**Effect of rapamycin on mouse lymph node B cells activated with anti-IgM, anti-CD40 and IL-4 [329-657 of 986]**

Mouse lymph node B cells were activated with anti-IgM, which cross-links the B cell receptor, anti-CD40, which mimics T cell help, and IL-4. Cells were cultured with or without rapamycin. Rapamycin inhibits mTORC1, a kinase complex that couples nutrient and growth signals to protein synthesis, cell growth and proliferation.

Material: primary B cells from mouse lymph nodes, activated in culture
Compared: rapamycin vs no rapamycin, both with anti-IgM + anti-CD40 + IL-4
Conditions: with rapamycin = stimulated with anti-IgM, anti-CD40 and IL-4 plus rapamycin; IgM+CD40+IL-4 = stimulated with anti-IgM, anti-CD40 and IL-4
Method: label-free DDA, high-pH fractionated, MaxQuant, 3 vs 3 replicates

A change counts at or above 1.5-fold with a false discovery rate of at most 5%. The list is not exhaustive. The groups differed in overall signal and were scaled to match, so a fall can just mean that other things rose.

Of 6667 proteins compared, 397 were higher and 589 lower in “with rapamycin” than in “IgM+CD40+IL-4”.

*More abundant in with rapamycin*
Symbol,Factor,Consistent replicates
H1-1,2.2x,3/3
Amdhd2,2.2x,3/3
Abhd14b,2.2x,3/3
Nr2c2,2.1x,3/3
Jup,2.1x,3/3
Il2ra,2.1x,3/3
Rnf181,2.1x,3/3
Dguok,2.1x,3/3
Mllt6,2.1x,3/3
Agpat3,2.1x,3/3
H1-4,2.1x,3/3
Ptpn9,2.1x,3/3
H2bc18,2.1x,3/3
Kbtbd11,2.1x,3/3
Auh,2.1x,3/3
Pptc7,2.1x,3/3
Kmo,2.1x,3/3
Cmtm7,2.1x,3/3
Nfil3,2.1x,3/3
Bmi1,2.1x,3/3
Gimap8,2.1x,3/3
Hdac10,2x,3/3
Khnyn,2x,3/3
Rapgef6,2x,3/3
Wasf2,2x,3/3
Tnks1bp1,2x,3/3
Ing3,2x,3/3
Lyst,2x,3/3
Srd5a3,2x,3/3
Abi3,2x,3/3
Pld4,2x,3/3
Cd69,2x,3/3
Ap1s3,2x,3/3
Cybc1,2x,3/3
Cd44,2x,3/3
Mecp2,2x,3/3
Nfyc,2x,3/3
H1-5,2x,3/3
Cd47,2x,3/3
Haao,2x,3/3
Mafg,2x,3/3
Tmsb4x,2x,3/3
Marcks,2x,3/3
Cd2,2x,3/3
Myh14,2x,3/3
Ciz1,2x,3/3
Rigi,2x,3/3
Anxa1,2x,3/3
Lsp1,2x,3/3
Uvrag,2x,3/3
Syne3,2x,3/3
Cbx1,2x,3/3
Evi2b,2x,3/3
Gripap1,2x,3/3
Wdr81,2x,3/3
Dip2b,2x,3/3
Lmnb2,1.9x,3/3
Limd2,1.9x,3/3
Hp1bp3,1.9x,3/3
Diablo,1.9x,3/3
Sfxn3,1.9x,3/3
Zfp62,1.9x,3/3
Mpst,1.9x,3/3
Sri,1.9x,3/3
Macrod1,1.9x,3/3
Rsrc1,1.9x,3/3
Btla,1.9x,3/3
Anxa4,1.9x,3/3
Rab4b,1.9x,3/3
H4c1,1.9x,3/3
Hus1,1.9x,3/3
Samhd1,1.9x,3/3
Hist1h2af/Hist1h2ap/Hist1h2ao/…,1.9x,3/3
Smarca2,1.9x,3/3
Stx5,1.9x,3/3
Arl6ip6,1.9x,3/3
Plbd1,1.9x,3/3
Hsd17b11,1.9x,3/3
Nipsnap2,1.9x,3/3
Slc44a2,1.9x,3/3
Dhcr7,1.9x,3/3
Pax5,1.9x,3/3
Nab2,1.9x,3/3
Sts,1.9x,3/3
Tmx3,1.9x,3/3
B3GNT2,1.9x,3/3
Akt2,1.8x,3/3
Actb,1.8x,3/3
Tia1,1.8x,3/3
Idh1,1.8x,3/3
Cox6b1,1.8x,3/3
Hmgb1,1.8x,3/3
H2-DMb1,1.8x,3/3
Rassf2,1.8x,3/3
Coro1a,1.8x,3/3
Ganc,1.8x,3/3
Gsn,1.8x,3/3
Trp53i11,1.8x,3/3
Rap2c,1.8x,3/3
Wdr44,1.8x,3/3
Smap,1.8x,3/3
Ighd,1.8x,3/3
Crbn,1.8x,3/3
Urod,1.8x,3/3
Acot2,1.8x,3/3
Ywhaz,1.8x,3/3
Vrk3,1.8x,3/3
Tsc22d4,1.8x,3/3
Fgfr1op2,1.8x,3/3
Nagk,1.8x,3/3
Gpr183,1.8x,3/3
Hnrnpul2,1.8x,3/3
Vav3,1.8x,3/3
Bank1,1.8x,3/3
Arhgap15,1.8x,3/3
Sfn,1.8x,3/3
Wdr48,1.8x,3/3
Gnpda2,1.8x,3/3
Ctsh,1.7x,3/3
H2-Q7/H2-Q9,1.7x,3/3
Tpm3,1.7x,3/3
Grk6,1.7x,3/3
Cyp4f3,1.7x,3/3
Traf3ip3,1.7x,3/3
Fis1,1.7x,3/3
Cd38,1.7x,3/3
Oga,1.7x,3/3
Ensa,1.7x,3/3
Lgals1,1.7x,3/3
Ublcp1,1.7x,3/3
Csnk1g3,1.7x,3/3
Sirpa,1.7x,3/3
Znf143,1.7x,3/3
Coro7,1.7x,3/3
Cd79a,1.7x,3/3
Foxp4,1.7x,3/3
Vbp1,1.7x,3/3
Wdr7,1.7x,3/3
Nelfcd,1.7x,3/3
Chmp1b1,1.7x,3/3
Arpc3,1.7x,3/3
Gdi1,1.7x,3/3
Il16,1.7x,3/3
Arpc1a,1.7x,3/3
Rbck1,1.7x,3/3
Csrp1,1.7x,3/3
Znf22,1.7x,3/3
Aida,1.7x,3/3
Taok3,1.7x,3/3
Sub1,1.7x,3/3
Prps1,1.7x,3/3
Chmp2a,1.7x,3/3
Slc25a11,1.7x,3/3
Ppp3ca,1.7x,3/3
Cyld,1.7x,3/3
Nek9,1.7x,3/3
Pgap1,1.7x,3/3
Nedd8,1.7x,3/3
Gstt2,1.7x,3/3
Uba7,1.7x,3/3
Nit1,1.7x,3/3
Ppm1a,1.7x,3/3
Cpt1a,1.7x,3/3
Spag9,1.7x,3/3
Aldh2,1.7x,3/3

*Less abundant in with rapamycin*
Gene,Factor,Consistent replicates
Anapc11,3.5x,3/3
Tprn,3.5x,3/3
Nup42,3.4x,3/3
Ndc80,3.4x,2/2
Znf281,3.4x,3/3
Ankrd10,3.4x,3/3
Tyms,3.4x,3/3
Stard4,3.4x,3/3
Orc6,3.3x,3/3
Mthfd2,3.3x,3/3
Smc4,3.3x,3/3
Timm17a,3.3x,3/3
Peli1,3.3x,3/3
Ttf2,3.3x,3/3
Dohh,3.3x,3/3
Gnptg,3.3x,3/3
Ubr3,3.1x,3/3
Kpna2,3.1x,3/3
Mars2,3.1x,3/3
Mzb1,3.1x,3/3
Prim2,3.1x,3/3
Nufip1,3.1x,3/3
Mtrf1l,3.1x,3/3
Klf13,3.1x,3/3
Zcchc9,3.1x,3/3
Bst2,3x,3/3
Slc25a15,3x,3/3
Ints6l,3x,3/3
Tmem256,3x,3/3
Blm,3x,3/3
Nsd1,3x,3/3
Cand2,3x,3/3
Znf296,3x,2/2
Tysnd1,3x,3/3
Smc2,2.9x,3/3
Wdr62,2.9x,3/3
Trim56,2.9x,3/3
Asf1b,2.9x,3/3
Nbeal2,2.9x,3/3
Naa20,2.8x,3/3
Focad,2.8x,3/3
Aen,2.8x,3/3
Trip13,2.8x,3/3
Chchd10,2.8x,3/3
Ube2s,2.8x,3/3
Asb6,2.8x,3/3
Ak6,2.8x,3/3
Zmynd19,2.8x,3/3
Uck2,2.8x,3/3
Sos1,2.8x,3/3
Prim1,2.7x,3/3
Znrd2,2.7x,3/3
Edrf1,2.7x,3/3
Rplp1,2.7x,3/3
Nufip2,2.7x,3/3
Dhodh,2.7x,3/3
Rpap2,2.7x,3/3
Gng12,2.7x,3/3
Atad2,2.7x,3/3
Uhrf1,2.7x,3/3
Scd1,2.6x,3/3
Cry1,2.6x,3/3
Crocc,2.6x,3/3
Grsf1,2.6x,3/3
Sin3b,2.6x,3/3
Pola1,2.6x,3/3
Cfap298,2.6x,3/3
Sacs,2.6x,3/3
Cyth4,2.6x,3/3
Cars1,2.6x,3/3
Baiap2,2.6x,3/3
Rgs10,2.5x,3/3
Pfkp,2.5x,3/3
Tigar,2.5x,3/3
Wdr6,2.5x,3/3
Rpl18,2.5x,3/3
Dhfr,2.5x,3/3
Pola2,2.5x,3/3
Ubap1,2.4x,3/3
Alpl,2.4x,3/3
Mrpl43,2.4x,3/3
Aven,2.4x,3/3
Mospd2,2.3x,3/3
Pelo,2.3x,3/3
Rpl22l1,2.3x,3/3
Sirt6,2.3x,3/3
Orc1,2.3x,3/3
Glrx5,2.3x,3/3
Knop1,2.3x,3/3
Rbm38/Rbm24,2.3x,3/3
Qsox2,2.3x,3/3
Mpp7,2.3x,3/3
Arnt,2.3x,3/3
Foxk2,2.3x,3/3
Bsg,2.3x,3/3
Eri1,2.3x,3/3
Fanci,2.2x,2/2
Hells,2.2x,3/3
Yeats2,2.2x,3/3
Wdhd1,2.2x,3/3
Elac2,2.2x,3/3
Stx18,2.2x,3/3
Ankrd52,2.2x,3/3
Psat1,2.2x,3/3
Rrn3,2.2x,3/3
Mad2l1,2.2x,3/3
Tex10,2.2x,3/3
Slc25a10,2.2x,3/3
Rrm1,2.2x,3/3
Kif13b,2.2x,3/3
Acbd6,2.2x,3/3
Mrpl16,2.2x,3/3
Trim32,2.2x,3/3
Wee1,2.2x,3/3
Tlr7,2.2x,3/3
Tgtp1/Tgtp2,2.1x,3/3
Npat,2.1x,3/3
Mark3,2.1x,3/3
Dph5,2.1x,3/3
Pmvk,2.1x,3/3
Chd7,2.1x,3/3
Ngrn,2.1x,3/3
Dnmt1,2.1x,3/3
Nptn,2.1x,3/3
Hirip3,2.1x,3/3
Txndc9,2.1x,3/3
Ipo7,2.1x,3/3
Tssc4,2.1x,3/3
Lias,2.1x,3/3
Zyg11b,2.1x,3/3
Oxa1l,2.1x,3/3
Haus5,2.1x,3/3
Ube2o,2.1x,3/3
Rpa3,2x,3/3
Ppp2r1b,2x,3/3
Mrps2,2x,3/3
Chek1,2x,3/3
Larp4,2x,3/3
Dnph1,2x,3/3
Mvb12a,2x,3/3
Heatr3,2x,3/3
Sh2d2a,2x,3/3
Dennd4c,2x,3/3
Cwc25,2x,3/3
Mkln1,2x,3/3
Paat,2x,3/3
Mrfap1,2x,3/3
Ncaph2,2x,3/3
Sar1a,2x,3/3
Ccnl2,2x,3/3
Bdh1,2x,3/3
Slbp,2x,3/3
Minpp1,1.9x,3/3
Rpf2,1.9x,3/3
Obi1,1.9x,3/3
Nsd2,1.9x,3/3
Lrrc40,1.9x,3/3
Lsm2,1.9x,3/3
Pank3,1.9x,3/3
Prex1,1.9x,3/3
Spryd7,1.9x,3/3
Hk2,1.9x,3/3
Gnl3l,1.9x,3/3
Smad2,1.9x,3/3